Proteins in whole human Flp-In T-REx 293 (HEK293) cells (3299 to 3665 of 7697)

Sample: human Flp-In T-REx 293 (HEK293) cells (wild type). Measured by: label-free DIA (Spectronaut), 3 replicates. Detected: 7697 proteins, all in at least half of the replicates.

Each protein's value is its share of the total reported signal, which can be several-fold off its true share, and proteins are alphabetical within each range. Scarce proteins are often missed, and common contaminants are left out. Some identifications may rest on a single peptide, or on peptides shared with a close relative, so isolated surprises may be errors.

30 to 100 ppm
symbol	protein
ABCB1	ATP-dependent translocase ABCB1
ABRAXAS2	BRISC complex subunit Abraxas 2
ACOT8	Acyl-coenzyme A thioesterase 8
ACP2	Lysosomal acid phosphatase
ACSS1	Acetyl-coenzyme A synthetase 2-like, mitochondrial
ACTR10	Actin-related protein 10
AGAP3	Arf-GAP with GTPase, ANK repeat and PH domain-containing protein 3
AGO2	Protein argonaute-2
AKT3	RAC-gamma serine/threonine-protein kinase
ALKBH2	DNA oxidative demethylase ALKBH2
ANK3	Ankyrin-3
APOBEC3C	DNA dC->dU-editing enzyme APOBEC-3C
ARAP1	Arf-GAP with Rho-GAP domain, ANK repeat and PH domain-containing protein 1
ARHGAP1	Rho GTPase-activating protein 1
ARHGAP5	Rho GTPase-activating protein 5
ARPP19	cAMP-regulated phosphoprotein 19
ASH2L	Set1/Ash2 histone methyltransferase complex subunit ASH2
ATG2A	Autophagy-related protein 2 homolog A
ATG2B	Autophagy-related protein 2 homolog B
ATG5	Autophagy protein 5
ATRAID	All-trans retinoic acid-induced differentiation factor
ATXN2	Ataxin-2
BAK1	Bcl-2 homologous antagonist/killer
BCS1L	Mitochondrial chaperone BCS1
BID	BH3-interacting domain death agonist
CAMLG	Guided entry of tail-anchored proteins factor CAMLG
CAND2	Cullin-associated NEDD8-dissociated protein 2
CBX8	Chromobox protein homolog 8
CCNA2	Cyclin-A2
CCNT1	Cyclin-T1
CDC20	Cell division cycle protein 20 homolog
CDCA8	Borealin
CENPF	Centromere protein F
CIP2A	Protein CIP2A
COG5	Conserved oligomeric Golgi complex subunit 5
COMMD1	COMM domain-containing protein 1
CORO2A	Coronin-2A
CREG1	Protein CREG1
CTNNAL1	Alpha-catulin
CUTA	Protein CutA
CYFIP2	Cytoplasmic FMR1-interacting protein 2
DAXX	Death domain-associated protein 6
DBT	Lipoamide acyltransferase component of branched-chain alpha-keto acid dehydrogenase complex, mitochondrial
DERL2	Derlin-2
DHX8	ATP-dependent RNA helicase DHX8
DICER1	Endoribonuclease Dicer
DMAC1	Distal membrane-arm assembly complex protein 1
DNAAF10	Dynein axonemal assembly factor 10
DOLPP1	Dolichyldiphosphatase 1
DPH2	2-(3-amino-3-carboxypropyl)histidine synthase subunit 2
DSG2	Desmoglein-2
DVL2	Segment polarity protein dishevelled homolog DVL-2
EDRF1	Erythroid differentiation-related factor 1
EGLN1	Egl nine homolog 1
EMC8	ER membrane protein complex subunit 8
ERC1	ELKS/Rab6-interacting/CAST family member 1
ERCC3	General transcription and DNA repair factor IIH helicase/translocase subunit XPB
ETFDH	Electron transfer flavoprotein-ubiquinone oxidoreductase, mitochondrial
EYA3	Protein phosphatase EYA3
FAM133B	Protein FAM133B
FAM8A1	Protein FAM8A1
FBXO3	F-box only protein 3
FCF1	rRNA-processing protein FCF1 homolog
FHIP2A	FHF complex subunit HOOK interacting protein 2A
FKBP9	Peptidyl-prolyl cis-trans isomerase FKBP9
FLYWCH1	FLYWCH-type zinc finger-containing protein 1
GAN	Gigaxonin
GATAD2A	Transcriptional repressor p66-alpha
GBA1	Lysosomal acid glucosylceramidase
GGA2	ADP-ribosylation factor-binding protein GGA2
GLB1L2	Beta-galactosidase-1-like protein 2
GLG1	Golgi apparatus protein 1
GNPAT	Dihydroxyacetone phosphate acyltransferase
GOLPH3L	Golgi phosphoprotein 3-like
GOSR1	Golgi SNAP receptor complex member 1
GPALPP1	GPALPP motifs-containing protein 1
GPAT4	Glycerol-3-phosphate acyltransferase 4
GTPBP3	5-taurinomethyluridine-[tRNA] synthase subunit GTPB3, mitochondrial
HAUS6	HAUS augmin-like complex subunit 6
HERC4	Probable E3 ubiquitin-protein ligase HERC4
HGH1	Protein HGH1 homolog
HNRNPH2	Heterogeneous nuclear ribonucleoprotein H2
IST1	IST1 homolog
IVNS1ABP	Influenza virus NS1A-binding protein
KDELR1	ER lumen protein-retaining receptor 1
KHDRBS3	KH domain-containing, RNA-binding, signal transduction-associated protein 3
KIF23	Kinesin-like protein KIF23
L2HGDH	L-2-hydroxyglutarate dehydrogenase, mitochondrial
LAMTOR3	Ragulator complex protein LAMTOR3
LENG8	Leukocyte receptor cluster member 8
LMBR1	Limb region 1 protein homolog
LPP	Lipoma-preferred partner
LRRC1	Leucine-rich repeat-containing protein 1
MAPKAP1	Target of rapamycin complex 2 subunit MAPKAP1
MAPRE2	Microtubule-associated protein RP/EB family member 2
MAPT	Microtubule-associated protein tau
MARCHF5	E3 ubiquitin-protein ligase MARCHF5
MAVS	Mitochondrial antiviral-signaling protein
METTL2B	tRNA N(3)-cytidine methyltransferase METTL2B
METTL5	rRNA N(6)-adenosine-methyltransferase METTL5
MLST8	Target of rapamycin complex subunit LST8
MMGT1	ER membrane protein complex subunit 5
MRPL16	Large ribosomal subunit protein uL16m
MRPL21	Large ribosomal subunit protein bL21m
MT-ND4	NADH-ubiquinone oxidoreductase chain 4
MTMR9	Myotubularin-related protein 9
MTPN	Myotrophin
MYADM	Myeloid-associated differentiation marker
NABP1	SOSS complex subunit B2
NCBP3	Nuclear cap-binding protein subunit 3
NCK1	SH2/SH3 adapter protein NCK1
NDUFA11	NADH dehydrogenase [ubiquinone] 1 alpha subcomplex subunit 11
NDUFA6	NADH dehydrogenase [ubiquinone] 1 alpha subcomplex subunit 6
NDUFB9	NADH dehydrogenase [ubiquinone] 1 beta subcomplex subunit 9
NDUFS5	NADH dehydrogenase [ubiquinone] iron-sulfur protein 5
NET1	Neuroepithelial cell-transforming gene 1 protein
NFYC	Nuclear transcription factor Y subunit gamma
NR2C2AP	Nuclear receptor 2C2-associated protein
NUCB1	Nucleobindin-1
NUDT2	Bis(5'-nucleosyl)-tetraphosphatase [asymmetrical]
NXT1	NTF2-related export protein 1
OBSL1	Obscurin-like protein 1
ORC2	Origin recognition complex subunit 2
P4HA2	Prolyl 4-hydroxylase subunit alpha-2
PAAF1	Proteasomal ATPase-associated factor 1
PELI1	E3 ubiquitin-protein ligase pellino homolog 1
PHF8	Histone lysine demethylase PHF8
PHKA1	Phosphorylase b kinase regulatory subunit alpha, skeletal muscle isoform
PIGT	GPI-anchor transamidase component PIGT
PLA2G4A	Cytosolic phospholipase A2
PLCB3	1-phosphatidylinositol 4,5-bisphosphate phosphodiesterase beta-3
PML	Protein PML
POLR1G	DNA-directed RNA polymerase I subunit RPA34
POLR3D	DNA-directed RNA polymerase III subunit RPC4
POMGNT2	Protein O-linked-mannose beta-1,4-N-acetylglucosaminyltransferase 2
PPCS	Phosphopantothenate--cysteine ligase
PPIE	Peptidyl-prolyl cis-trans isomerase E
PPP1R12A	Protein phosphatase 1 regulatory subunit 12A
PPP3CB	Serine/threonine-protein phosphatase 2B catalytic subunit beta isoform
PRCP	Lysosomal Pro-X carboxypeptidase
PRKACB	cAMP-dependent protein kinase catalytic subunit beta
PROCR	Endothelial protein C receptor
PRR3	Proline-rich protein 3
PSMD10	26S proteasome non-ATPase regulatory subunit 10
PSMG3	Proteasome assembly chaperone 3
PTGES2	Prostaglandin E synthase 2
RAB12	Ras-related protein Rab-12
RAB13	Ras-related protein Rab-13
RAB23	Ras-related protein Rab-23
RAD9A	Cell cycle checkpoint control protein RAD9A
RALGAPB	Ral GTPase-activating protein subunit beta
RANBP9	Ran-binding protein 9
RASA1	Ras GTPase-activating protein 1
RBM15B	Putative RNA-binding protein 15B
RBM5	RNA-binding protein 5
RBM7	RNA-binding protein 7
RBMS1	RNA-binding motif, single-stranded-interacting protein 1
REXO4	RNA exonuclease 4
RINT1	RAD50-interacting protein 1
RLIG1	RNA ligase 1
RNF14	E3 ubiquitin-protein ligase RNF14
ROCK1	Rho-associated protein kinase 1
RPP40	Ribonuclease P protein subunit p40
RPS19BP1	Active regulator of SIRT1
RRAGC	Ras-related GTP-binding protein C
SCAMP1	Secretory carrier-associated membrane protein 1
SCAMP4	Secretory carrier-associated membrane protein 4
SFT2D3	Vesicle transport protein SFT2C
SLC7A6	Y+L amino acid transporter 2
SMG5	Nonsense-mediated mRNA decay factor SMG5
SNAP23	Synaptosomal-associated protein 23
SNUPN	Snurportin-1
SPAG5	Sperm-associated antigen 5
SPOUT1	28S rRNA (uridine-N(3))-methyltransferase
SPRYD4	SPRY domain-containing protein 4
STAU2	Double-stranded RNA-binding protein Staufen homolog 2
SUN2	SUN domain-containing protein 2
TAF6L	TAF6-like RNA polymerase II p300/CBP-associated factor-associated factor 65 kDa subunit 6L
TAMM41	Phosphatidate cytidylyltransferase, mitochondrial
TAOK1	Serine/threonine-protein kinase TAO1
TBC1D10B	TBC1 domain family member 10B
TDP1	Tyrosyl-DNA phosphodiesterase 1
THADA	tRNA (32-2'-O)-methyltransferase regulator THADA
TICAM2/TMED7	TIR domain-containing adapter molecule 2
TLE4	Transducin-like enhancer protein 4
TOP3B	DNA topoisomerase 3-beta-1
TOR1AIP2	Torsin-1A-interacting protein 2
TPM1	Tropomyosin alpha-1 chain
TRMT61A	tRNA (adenine(58)-N(1))-methyltransferase catalytic subunit TRMT61A
TSPAN6	Tetraspanin-6
UBR1	E3 ubiquitin-protein ligase UBR1
USP16	Ubiquitin carboxyl-terminal hydrolase 16
UTP11	Probable U3 small nucleolar RNA-associated protein 11
UTRN	Utrophin
VCPIP1	Deubiquitinating protein VCPIP1
VWA8	von Willebrand factor A domain-containing protein 8
WDR73	Integrator complex assembly factor WDR73
XRCC3	DNA repair protein XRCC3
YIF1A	Protein YIF1A
YIPF6	Protein YIPF6
YJU2	Splicing factor YJU2
YTHDF3	YTH domain-containing family protein 3
ZBTB8OS	Protein archease
ZNF428	Zinc finger protein 428
ZNF593	Zinc finger protein 593

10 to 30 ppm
gene name	name
ABR	Active breakpoint cluster region-related protein
ACAA1	3-ketoacyl-CoA thiolase, peroxisomal
ACBD6	Acyl-CoA-binding domain-containing protein 6
ADIPOR2	Adiponectin receptor protein 2
AIDA	Axin interactor, dorsalization-associated protein
AKTIP	AKT-interacting protein
ANKLE2	Ankyrin repeat and LEM domain-containing protein 2
ARFGAP3	ADP-ribosylation factor GTPase-activating protein 3
ARFIP1	Arfaptin-1
ARMC8	Armadillo repeat-containing protein 8
ATG9A	Autophagy-related protein 9A
ATL2	Atlastin-2
BAG5	BAG family molecular chaperone regulator 5
BCKDHA	2-oxoisovalerate dehydrogenase subunit alpha, mitochondrial
BCOR	BCL-6 corepressor
BRD7	Bromodomain-containing protein 7
BRPF1	Peregrin
CARNMT1	Carnosine N-methyltransferase
CASP6	Caspase-6
CASP8	Caspase-8
CCDC22	Coiled-coil domain-containing protein 22
CDIPT	CDP-diacylglycerol--inositol 3-phosphatidyltransferase
CHD1L	Chromodomain-helicase-DNA-binding protein 1-like
CKS2	Cyclin-dependent kinases regulatory subunit 2
COA3	Cytochrome c oxidase assembly factor 3 homolog, mitochondrial
COG2	Conserved oligomeric Golgi complex subunit 2
COMMD2	COMM domain-containing protein 2
COPE	Coatomer subunit epsilon
CPPED1	Serine/threonine-protein phosphatase CPPED1
CPSF4	Cleavage and polyadenylation specificity factor subunit 4
CREB1	Cyclic AMP-responsive element-binding protein 1
CREBBP	CREB-binding protein
CUL5	Cullin-5
CXXC1	CXXC-type zinc finger protein 1
CYB5R4	Cytochrome b5 reductase 4
DCPS	m7GpppX diphosphatase
DDX11	ATP-dependent DNA helicase DDX11
DEGS1	Sphingolipid delta(4)-desaturase DES1
DIP2A	Disco-interacting protein 2 homolog A
DLG1	Disks large homolog 1
DNAJC1	DnaJ homolog subfamily C member 1
DNM1	Dynamin-1
DPY19L3	Protein C-mannosyl-transferase DPY19L3
DST	Dystonin
DVL3	Segment polarity protein dishevelled homolog DVL-3
EHD1	EH domain-containing protein 1
ENPP4	Bis(5'-adenosyl)-triphosphatase ENPP4
ERCC4	DNA repair endonuclease XPF
FAHD1	Oxaloacetate tautomerase FAHD1, mitochondrial
FAM120B	Constitutive coactivator of peroxisome proliferator-activated receptor gamma
FAM136A	Protein FAM136A
FECH	Ferrochelatase, mitochondrial
FHL2	Four and a half LIM domains protein 2
FOXK1	Forkhead box protein K1
FUCA2	Plasma alpha-L-fucosidase
GPSM1	G-protein-signaling modulator 1
GRK6	G protein-coupled receptor kinase 6
GSTK1	Glutathione S-transferase kappa 1
HELZ	Probable helicase with zinc finger domain
HIBADH	3-hydroxyisobutyrate dehydrogenase, mitochondrial
HIRA	Protein HIRA
HSPA12A	Heat shock 70 kDa protein 12A
HTRA2	Serine protease HTRA2, mitochondrial
IRF3	Interferon regulatory factor 3
ISOC2	Isochorismatase domain-containing protein 2
ISY1	Pre-mRNA-splicing factor ISY1 homolog
JTB	Protein JTB
KAT2A	Histone acetyltransferase KAT2A
KCTD5	BTB/POZ domain-containing protein KCTD5
KIF20A	Kinesin-like protein KIF20A
KLHL15	Kelch-like protein 15
LGALS3	Galectin-3
LIN7C	Protein lin-7 homolog C
LPCAT2	Lysophosphatidylcholine acyltransferase 2
LRCH2	Leucine-rich repeat and calponin homology domain-containing protein 2
LSM14B	Protein LSM14 homolog B
LSR	Lipolysis-stimulated lipoprotein receptor
LZTFL1	Leucine zipper transcription factor-like protein 1
MAEA	E3 ubiquitin-protein transferase MAEA
MAP1A	Microtubule-associated protein 1A
MAPK8	Mitogen-activated protein kinase 8
MAU2	MAU2 chromatid cohesion factor homolog
MBLAC2	Acyl-coenzyme A thioesterase MBLAC2
MFN1	Mitofusin-1
MFSD8	Major facilitator superfamily domain-containing protein 8
MICOS13	MICOS complex subunit MIC13
MICU2	Calcium uptake protein 2, mitochondrial
MNAT1	CDK-activating kinase assembly factor MAT1
MOCS1	Molybdenum cofactor biosynthesis protein 1
MOXD1	DBH-like monooxygenase protein 1
MPHOSPH10	U3 small nucleolar ribonucleoprotein protein MPP10
MRFAP1	MORF4 family-associated protein 1
MTARC1	Mitochondrial amidoxime-reducing component 1
NAA40	N-alpha-acetyltransferase 40
NBN	Nibrin
NEFL	Neurofilament light polypeptide
NT5C3A	Cytosolic 5'-nucleotidase 3A
ORC6	Origin recognition complex subunit 6
OTULIN	Ubiquitin thioesterase otulin
PACC1	Proton-activated chloride channel
PALD1	Paladin
PANK1	Pantothenate kinase 1
PARD3	Partitioning defective 3 homolog
PCYT1A	Choline-phosphate cytidylyltransferase A
PDSS2	All trans-polyprenyl-diphosphate synthase PDSS2
PINX1	PIN2/TERF1-interacting telomerase inhibitor 1
PNPO	Pyridoxine-5'-phosphate oxidase
POLR2C	DNA-directed RNA polymerase II subunit RPB3
PPM1B	Protein phosphatase 1B
PRMT9	Protein arginine N-methyltransferase 9
PRRC2B	Protein PRRC2B
PTK2	Focal adhesion kinase 1
PTPN2	Tyrosine-protein phosphatase non-receptor type 2
RAB22A	Ras-related protein Rab-22A
RELCH	RAB11-binding protein RELCH
RIC8B	Chaperone Ric-8B
RIMOC1	RAB7A-interacting MON1-CCZ1 complex subunit 1
RNF138	E3 ubiquitin-protein ligase RNF138
RPP14	Ribonuclease P protein subunit p14
RWDD4	RWD domain-containing protein 4
SDF4	45 kDa calcium-binding protein
SEPTIN8	Septin-8
SERINC1	Serine incorporator 1
SHPK	Sedoheptulokinase
SMC5	Structural maintenance of chromosomes protein 5
SORBS3	Vinexin
ST3GAL6	Type 2 lactosamine alpha-2,3-sialyltransferase
STAT5B	Signal transducer and activator of transcription 5B
STK4	Serine/threonine-protein kinase 4
STXBP1	Syntaxin-binding protein 1
SVBP	Small vasohibin-binding protein
SYF2	Pre-mRNA-splicing factor SYF2
SYNGR1	Synaptogyrin-1
TACC1	Transforming acidic coiled-coil-containing protein 1
TAP1	Antigen peptide transporter 1
TATDN1	Deoxyribonuclease TATDN1
TBK1	Serine/threonine-protein kinase TBK1
THG1L	Probable tRNA(His) guanylyltransferase
TIMM22	Mitochondrial import inner membrane translocase subunit Tim22
TMEM87A	Transmembrane protein 87A
TMOD3	Tropomodulin-3
TRAPPC2L	Trafficking protein particle complex subunit 2-like protein
TRMT5	tRNA (guanine(37)-N(1))-methyltransferase
TUT4	Terminal uridylyltransferase 4
TWNK	Twinkle mtDNA helicase
TYW3	tRNA wybutosine-synthesizing protein 3 homolog
UBXN4	UBX domain-containing protein 4
USP28	Ubiquitin carboxyl-terminal hydrolase 28
USP47	Ubiquitin carboxyl-terminal hydrolase 47
VPS33A	Vacuolar protein sorting-associated protein 33A
VPS52	Vacuolar protein sorting-associated protein 52 homolog
WDR55	WD repeat-containing protein 55
WIPI2	WD repeat domain phosphoinositide-interacting protein 2
WRAP53	Telomerase Cajal body protein 1
YEATS4	YEATS domain-containing protein 4
YIPF3	Protein YIPF3
YIPF5	Protein YIPF5
ZBTB10	Zinc finger and BTB domain-containing protein 10
ZMYM4	Zinc finger MYM-type protein 4
ZNF512B	Zinc finger protein 512B
ZSWIM8	Zinc finger SWIM domain-containing protein 8
ZZEF1	Zinc finger ZZ-type and EF-hand domain-containing protein 1